# Bos taurus AGA – N(4)-(Beta-N-acetylglucosaminyl)-L-asparaginase

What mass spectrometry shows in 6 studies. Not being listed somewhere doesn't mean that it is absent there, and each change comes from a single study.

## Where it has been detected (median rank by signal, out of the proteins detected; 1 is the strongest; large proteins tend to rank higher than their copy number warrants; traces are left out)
sperm | #130 of 1700 (3 studies, 110 to 190)
testis | #230 of 4400 (1 study)
kidney | #1900 of 5200 (1 study)
arcuate nucleus | #2600 of 4300 (1 study)